Drat, CG1600-PA in Drosophila melanogaster [Q0E9G4]

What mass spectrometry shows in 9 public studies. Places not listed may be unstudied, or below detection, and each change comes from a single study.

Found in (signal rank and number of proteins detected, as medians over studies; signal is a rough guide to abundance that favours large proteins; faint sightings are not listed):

* S2R+ cells	rank 1000 of 4200 (1 study)
* head	rank 1300 of 5300 (3 studies, 760 to 2100)
* larva	rank 1900 of 5100 (2 studies, 1600 to 2200)
* prepupa	rank 2600 of 6900 (1 study)
* testis	rank 3400 of 5700 (1 study)

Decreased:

* dissected guts of adult male Drosophila melanogaster | P. entomophila infection (16 h) vs uninfected | 1.8-fold (n=5)
* dissected guts of adult female Drosophila melanogaster | P. entomophila infection (16 h) vs uninfected | 1.9-fold (n=5)

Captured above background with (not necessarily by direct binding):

* immunoprecipitates from synaptosome preparations of adult Drosophila melanogaster heads | anti-BRP immunoprecipitation vs IgG control | 10-fold (n=4)